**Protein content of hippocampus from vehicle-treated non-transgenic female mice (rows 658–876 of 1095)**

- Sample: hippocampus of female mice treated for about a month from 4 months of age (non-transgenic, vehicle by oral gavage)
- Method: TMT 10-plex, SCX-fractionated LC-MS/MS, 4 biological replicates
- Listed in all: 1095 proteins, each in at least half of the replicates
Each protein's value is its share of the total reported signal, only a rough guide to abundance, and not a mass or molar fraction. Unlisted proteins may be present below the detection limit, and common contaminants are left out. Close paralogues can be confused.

| gene | protein name | amount (ppm) | detected in |
| --- | --- | --- | --- |
| Pfn1 | Profilin-1 | 130 | 4/4 |
| Arpc1a | Actin-related protein 2/3 complex subunit 1A | 130 | 4/4 |
| Tbca | Tubulin-specific chaperone A | 130 | 4/4 |
| Cbx1 | Chromobox homolog 1 (Drosophila HP1 beta), isoform CRA_a | 130 | 4/4 |
| Acy3 | N-acyl-aromatic-L-amino acid amidohydrolase (carboxylate-forming) | 130 | 4/4 |
| Lsm3 | U6 snRNA-associated Sm-like protein LSm3 | 130 | 2/4 |
| Akap5 | A-kinase anchor protein 5 | 130 | 4/4 |
| Ndufa12 | NADH dehydrogenase [ubiquinone] 1 alpha subcomplex subunit 12 | 130 | 4/4 |
| Snx12 | Sorting nexin 12, isoform CRA_b | 130 | 4/4 |
| Uba1 | Ubiquitin-like modifier-activating enzyme 1 | 130 | 4/4 |
| Nherf2 | Na(+)/H(+) exchange regulatory cofactor NHE-RF2 | 130 | 4/4 |
| Gsn | Gelsolin | 130 | 4/4 |
| Uchl3 | Ubiquitin carboxyl-terminal hydrolase | 130 | 4/4 |
| Clip1 | CAP-Gly domain-containing linker protein 1 | 120 | 4/4 |
| Actr2 | Actin-related protein 2 | 120 | 4/4 |
| Arhgap1 | Rho GTPase-activating protein 1 | 120 | 4/4 |
| Prkca | Non-specific serine/threonine protein kinase | 120 | 4/4 |
| Oxct1 | Succinyl-CoA:3-ketoacid coenzyme A transferase 1, mitochondrial | 120 | 4/4 |
| Gm49804 | Predicted gene, 49804 | 120 | 4/4 |
| Czib | CXXC motif containing zinc binding protein | 120 | 2/4 |
| Ndufa8 | NADH dehydrogenase [ubiquinone] 1 alpha subcomplex subunit 8 | 120 | 4/4 |
| Kgd4 | Alpha-ketoglutarate dehydrogenase component 4 | 120 | 2/4 |
| Flot2 | Flotillin-2 | 120 | 4/4 |
| Cdc42ep4 | Cdc42 effector protein 4 | 120 | 2/4 |
| Idh2 | Isocitrate dehydrogenase [NADP], mitochondrial | 120 | 4/4 |
| Hddc3 | Guanosine-3',5'-bis(diphosphate) 3'-pyrophosphohydrolase MESH1 | 120 | 4/4 |
| Ddost | Dolichyl-diphosphooligosaccharide--protein glycosyltransferase 48 kDa subunit | 120 | 4/4 |
| Capns1 | Calpain small subunit 1 | 120 | 4/4 |
| Cap2 | Adenylyl cyclase-associated protein | 120 | 4/4 |
| Gja1 | Gap junction alpha-1 protein | 120 | 4/4 |
| Farsa | Phenylalanine--tRNA ligase alpha subunit | 120 | 4/4 |
| Vps29 | Vacuolar protein sorting-associated protein 29 | 120 | 4/4 |
| Sdcbp | Syntenin-1 | 120 | 4/4 |
| Ramac | RNA guanine-N7 methyltransferase activating subunit | 120 | 4/4 |
| Nptx1 | Neuronal pentraxin-1 | 120 | 4/4 |
| Rps3 | 40S ribosomal protein S3 | 120 | 2/4 |
| Dlg3 | Disks large homolog 3 | 120 | 4/4 |
| Pdzd11 | PDZ domain-containing protein 11 | 120 | 4/4 |
| Timm10 | Mitochondrial import inner membrane translocase subunit Tim10 | 120 | 4/4 |
| Sri | Sorcin | 120 | 4/4 |
| Dync1li1 | Cytoplasmic dynein 1 light intermediate chain 1 | 120 | 4/4 |
| Vgf | Neurosecretory protein VGF | 110 | 4/4 |
| Rnf214 | RING finger protein 214 | 110 | 4/4 |
| Ppib | Peptidyl-prolyl cis-trans isomerase B | 110 | 4/4 |
| Stoml2 | Stomatin-like protein 2, mitochondrial | 110 | 4/4 |
| Gpd1 | Glycerol-3-phosphate dehydrogenase | 110 | 4/4 |
| Tkt | Transketolase | 110 | 4/4 |
| Ddah2 | Putative hydrolase DDAH2 | 110 | 4/4 |
| Myh10 | Myosin-10 | 110 | 4/4 |
| Add2 | Beta-adducin | 110 | 4/4 |
| Marcksl1 | MARCKS-related protein | 110 | 4/4 |
| Ppp1r9a | Protein phosphatase 1, regulatory subunit 9A | 110 | 4/4 |
| Gsta1 | Glutathione S-transferase A1 | 110 | 4/4 |
| Hsp90b1 | Endoplasmin | 110 | 4/4 |
| Chmp5 | Charged multivesicular body protein 5 | 110 | 4/4 |
| Rab3d | RAB3D, member RAS oncogene family, isoform CRA_b | 110 | 2/4 |
| Lsm14a | Protein LSM14 homolog A | 110 | 4/4 |
| Dusp3 | Dual specificity protein phosphatase | 110 | 4/4 |
| Aldh5a1 | Succinate-semialdehyde dehydrogenase, mitochondrial | 110 | 4/4 |
| Prnp | Major prion protein | 110 | 4/4 |
| Icam5 | Intercellular adhesion molecule 5 | 110 | 4/4 |
| Pin1-ps1 | Peptidyl-prolyl cis-trans isomerase | 110 | 4/4 |
| Nudcd3 | NudC domain-containing protein 3 | 110 | 4/4 |
| Gaa | Lysosomal alpha-glucosidase | 110 | 4/4 |
| Hba-a1 | Alpha globin 1 | 110 | 2/4 |
| Prkar1a | cAMP-dependent protein kinase type I-alpha regulatory subunit | 110 | 4/4 |
| Grhpr | Glyoxylate reductase/hydroxypyruvate reductase | 110 | 4/4 |
| Ubxn1 | UBX domain-containing protein 1 | 110 | 4/4 |
| Mog | Myelin-oligodendrocyte glycoprotein | 100 | 4/4 |
| Tagln | Transgelin | 100 | 4/4 |
| Vcan | Versican core protein | 100 | 4/4 |
| Tmpo | Lamina-associated polypeptide 2, isoforms beta/delta/epsilon/gamma | 100 | 4/4 |
| Eif5 | Eukaryotic translation initiation factor 5 | 100 | 4/4 |
| Irgq | Immunity-related GTPase family Q protein | 100 | 4/4 |
| Dnajc8 | DnaJ homolog subfamily C member 8 | 100 | 4/4 |
| Mrps23 | Small ribosomal subunit protein mS23 | 100 | 4/4 |
| Psmd7 | 26S proteasome non-ATPase regulatory subunit 7 | 100 | 4/4 |
| Sept8 | Septin 8 | 100 | 4/4 |
| Get3 | ATPase GET3 | 100 | 2/4 |
| Txndc5 | Thioredoxin domain-containing protein 5 | 100 | 4/4 |
| Tomm70 | Mitochondrial import receptor subunit TOM70 | 100 | 4/4 |
| Cadm2 | Cell adhesion molecule 2 | 99 | 4/4 |
| Ap2b1 | AP complex subunit beta | 99 | 4/4 |
| Bdh1 | D-beta-hydroxybutyrate dehydrogenase, mitochondrial | 98 | 4/4 |
| Cops4 | COP9 signalosome complex subunit 4 | 98 | 4/4 |
| Spnb3 | Spectrin beta chain | 97 | 4/4 |
| Nucb1 | Nucleobindin 1, isoform CRA_b | 97 | 4/4 |
| Rbbp7 | Histone-binding protein RBBP7 | 96 | 4/4 |
| Ppp1cc | Serine/threonine-protein phosphatase PP1-gamma catalytic subunit | 96 | 2/4 |
| Strn | Striatin | 95 | 4/4 |
| Tjp1 | Tight junction protein 1 | 95 | 4/4 |
| Igbp1 | Immunoglobulin-binding protein 1 | 95 | 4/4 |
| Rab5b | Ras-related protein Rab-5B | 95 | 4/4 |
| Tbcb | Tubulin-folding cofactor B | 95 | 4/4 |
| Cct7 | T-complex protein 1 subunit eta | 95 | 4/4 |
| Actn1 | Alpha actinin 1a | 95 | 4/4 |
| Asl | Argininosuccinate lyase | 94 | 4/4 |
| Klc2 | Kinesin light chain 2 | 94 | 4/4 |
| Ndufb4 | NADH dehydrogenase [ubiquinone] 1 beta subcomplex subunit 4 | 94 | 4/4 |
| Prxl2a | Peroxiredoxin-like 2A | 94 | 4/4 |
| Ndufa10 | NADH dehydrogenase [ubiquinone] 1 alpha subcomplex subunit 10, mitochondrial | 93 | 2/4 |
| Stx7 | Syntaxin-7 | 93 | 4/4 |
| Ndufa5 | NADH dehydrogenase [ubiquinone] 1 alpha subcomplex subunit 5 | 93 | 2/4 |
| Mrtfb | Megakaryoblastic leukemia 2 isoform 3 | 92 | 4/4 |
| Timm44 | Mitochondrial import inner membrane translocase subunit TIM44 | 92 | 4/4 |
| Khdrbs2 | KH domain-containing, RNA-binding, signal transduction-associated protein 2 | 91 | 4/4 |
| Cct4 | T-complex protein 1 subunit delta | 91 | 4/4 |
| Epb41l3 | Band 4.1-like protein 3 | 90 | 4/4 |
| Septin11 | Septin-11 | 90 | 2/4 |
| Syngr3 | Synaptogyrin-3 | 90 | 4/4 |
| Ctnnd2 | Catenin delta-2 | 90 | 4/4 |
| Rab6b | Ras-related protein Rab-6B | 90 | 4/4 |
| Rnh1 | Ribonuclease inhibitor | 90 | 2/4 |
| Tacc1 | Transforming acidic coiled-coil-containing protein 1 | 90 | 4/4 |
| Ndufv1 | NADH dehydrogenase [ubiquinone] flavoprotein 1, mitochondrial | 90 | 4/4 |
| Txnl1 | Thioredoxin-like protein 1 | 90 | 4/4 |
| Psmc5 | 26S proteasome regulatory subunit 8 | 90 | 4/4 |
| Ctbp1 | C-terminal-binding protein 1 | 89 | 4/4 |
| Rpl10a | Large ribosomal subunit protein uL1 | 89 | 4/4 |
| Acp1 | Low molecular weight phosphotyrosine protein phosphatase | 89 | 4/4 |
| Mecp2 | Methyl-CpG-binding protein 2 | 89 | 4/4 |
| Rph3a | Rabphilin-3A | 88 | 4/4 |
| Pgls | 6-phosphogluconolactonase | 88 | 2/4 |
| Atg3 | Ubiquitin-like-conjugating enzyme ATG3 | 88 | 4/4 |
| Ahcyl1 | S-adenosylhomocysteine hydrolase-like protein 1 | 87 | 4/4 |
| Tsn | Translin | 87 | 4/4 |
| Pitpna | Phosphatidylinositol transfer protein alpha isoform | 87 | 4/4 |
| Luc7l2 | Putative RNA-binding protein Luc7-like 2 | 87 | 4/4 |
| Itpa | Inosine triphosphate pyrophosphatase | 87 | 2/4 |
| Ap2m1 | AP-2 complex subunit mu | 87 | 4/4 |
| Lhpp | Phospholysine phosphohistidine inorganic pyrophosphate phosphatase | 86 | 2/4 |
| Rhoa | Transforming protein RhoA | 86 | 2/4 |
| 2010300C02Rik | RIKEN cDNA 2010300C02 gene | 86 | 4/4 |
| Lin7c | Protein lin-7 homolog C | 86 | 4/4 |
| Gorasp2 | Golgi reassembly-stacking protein 2 | 86 | 4/4 |
| Pabpc1 | Polyadenylate-binding protein 1 | 86 | 4/4 |
| Rab14 | Ras-related protein Rab-14 | 85 | 4/4 |
| Atp6v1h | V-type proton ATPase subunit H | 85 | 4/4 |
| Arfgap1 | ADP-ribosylation factor GTPase-activating protein 1 | 85 | 4/4 |
| Camkv | CaM kinase-like vesicle-associated protein | 85 | 4/4 |
| Cox6a1 | Cytochrome c oxidase subunit 6A1, mitochondrial | 84 | 4/4 |
| Sst | Somatostatin | 84 | 4/4 |
| Ndufv3 | NADH dehydrogenase [ubiquinone] flavoprotein 3, mitochondrial | 84 | 2/4 |
| Psmf1 | Proteasome inhibitor PI31 subunit | 83 | 2/4 |
| Hepacam | Hepatic and glial cell adhesion molecule | 83 | 4/4 |
| Tnks1bp1 | 182 kDa tankyrase-1-binding protein | 82 | 4/4 |
| Gsto1 | Glutathione S-transferase omega-1 | 82 | 4/4 |
| Hibadh | 3-hydroxyisobutyrate dehydrogenase, mitochondrial | 82 | 4/4 |
| Canx | Calnexin | 82 | 4/4 |
| Enoph1 | Enolase-phosphatase E1 | 82 | 4/4 |
| Eif3j2 | Eukaryotic translation initiation factor 3 subunit J-B | 81 | 4/4 |
| Ccsap | Centriole, cilia and spindle-associated protein | 81 | 4/4 |
| Setd7 | Histone-lysine N-methyltransferase SETD7 | 81 | 4/4 |
| Rps10 | Small ribosomal subunit protein eS10 | 81 | 4/4 |
| Aplp1 | Amyloid beta precursor like protein 1 | 79 | 4/4 |
| Krt19 | Keratin, type I cytoskeletal 19 | 79 | 4/4 |
| Psma6 | Proteasome subunit alpha type-6 | 79 | 4/4 |
| Ndufa2 | NADH dehydrogenase [ubiquinone] 1 alpha subcomplex subunit 2 | 79 | 4/4 |
| Naca | Nascent polypeptide-associated complex subunit alpha, muscle-specific form | 78 | 4/4 |
| Phactr1 | Phosphatase and actin regulator 1 | 78 | 4/4 |
| Gpx1 | Glutathione peroxidase | 77 | 4/4 |
| Ccdc43 | Coiled-coil domain-containing protein 43 | 77 | 4/4 |
| Atp1a1 | Sodium/potassium-transporting ATPase subunit alpha-1 | 77 | 4/4 |
| Agfg1 | Arf-GAP domain and FG repeat-containing protein 1 | 77 | 4/4 |
| Ehd1 | EH domain-containing protein 1 | 77 | 4/4 |
| Cryab | Alpha-crystallin B chain | 77 | 4/4 |
| Adss2 | Adenylosuccinate synthetase isozyme 2 | 75 | 2/4 |
| Lztfl1 | Leucine zipper transcription factor-like protein 1 | 75 | 4/4 |
| Bag6 | Large proline-rich protein BAG6 | 75 | 4/4 |
| Dbi | Acyl-CoA-binding protein | 75 | 2/4 |
| Bcan | Brevican core protein | 75 | 4/4 |
| Psma2 | Proteasome subunit alpha type-2 | 74 | 4/4 |
| Sf1 | Splicing factor 1 | 74 | 4/4 |
| Btbd8 | BTB/POZ domain-containing protein 8 | 74 | 4/4 |
| Mpp2 | MAGUK p55 subfamily member 2 | 74 | 4/4 |
| Rgs10 | Regulator of G-protein signaling 10 | 74 | 4/4 |
| Psma1 | Proteasome endopeptidase complex | 74 | 4/4 |
| Dnajc6 | Auxilin | 73 | 2/4 |
| Stx4 | Syntaxin-4 | 73 | 4/4 |
| Mmab | Corrinoid adenosyltransferase | 73 | 4/4 |
| Eif4ebp2 | Eukaryotic translation initiation factor 4E-binding protein 2 | 73 | 4/4 |
| Sec22b | Vesicle-trafficking protein SEC22b | 72 | 2/4 |
| Ndrg3 | Protein NDRG3 | 72 | 4/4 |
| Myef2 | Myelin expression factor 2 | 72 | 4/4 |
| Gfer | FAD-linked sulfhydryl oxidase ALR | 72 | 4/4 |
| Tmed10 | Transmembrane emp24 domain-containing protein 10 | 72 | 4/4 |
| G3bp1 | Ras GTPase-activating protein-binding protein 1 | 71 | 4/4 |
| Actbl2 | Beta-actin-like protein 2 | 71 | 4/4 |
| Aip | AH receptor-interacting protein | 71 | 4/4 |
| Ndrg4 | Protein NDRG4 | 70 | 4/4 |
| Pacsin3 | Protein kinase C and casein kinase II substrate protein 3 | 70 | 4/4 |
| Stam | Signal transducing adapter molecule 1 | 70 | 4/4 |
| Cpsf6 | Cleavage and polyadenylation specificity factor subunit 6 | 69 | 4/4 |
| Gdi2 | Rab GDP dissociation inhibitor beta | 69 | 2/4 |
| Snx2 | Sorting nexin-2 | 69 | 2/4 |
| Necab2 | N-terminal EF-hand calcium-binding protein 2 | 69 | 4/4 |
| Ptprn2 | Receptor-type tyrosine-protein phosphatase N2 | 68 | 4/4 |
| Ppif | Peptidyl-prolyl cis-trans isomerase F, mitochondrial | 68 | 2/4 |
| Ola1 | Obg-like ATPase 1 | 68 | 4/4 |
| Hook3 | Protein Hook homolog 3 | 68 | 4/4 |
| Grpel1 | GrpE protein homolog 1, mitochondrial | 67 | 4/4 |
| Synrg | Synergin gamma | 67 | 4/4 |
| Psme2 | Proteasome activator complex subunit 2 | 66 | 4/4 |
| Eif3f | Eukaryotic translation initiation factor 3 subunit F | 66 | 4/4 |
| Ostf1 | Osteoclast-stimulating factor 1 | 66 | 4/4 |
| Fgf12 | Fibroblast growth factor 12 | 65 | 4/4 |
| Alyref | THO complex subunit 4 | 65 | 4/4 |
| Acot7 | Cytosolic acyl coenzyme A thioester hydrolase | 65 | 4/4 |
| Gbas | Glioblastoma amplified sequence | 64 | 4/4 |
| Shank3 | SH3 and multiple ankyrin repeat domains protein 3 | 64 | 4/4 |
| D630045J12Rik | RIKEN cDNA D630045J12 gene | 64 | 4/4 |
| Prkar2a | cAMP-dependent protein kinase type II-alpha regulatory subunit | 64 | 4/4 |
| Stub1 | E3 ubiquitin-protein ligase CHIP | 64 | 4/4 |
| Cops6 | COP9 signalosome complex subunit 6 | 64 | 4/4 |
| Ddx39b | Spliceosome RNA helicase Ddx39b | 63 | 4/4 |
| Ctnna2 | Catenin alpha-2 | 63 | 4/4 |
| Rpl22 | Large ribosomal subunit protein eL22 | 63 | 2/4 |
| Celf4 | CUGBP Elav-like family member 4 | 62 | 4/4 |
| Ccdc124 | Coiled-coil domain-containing protein 124 | 62 | 4/4 |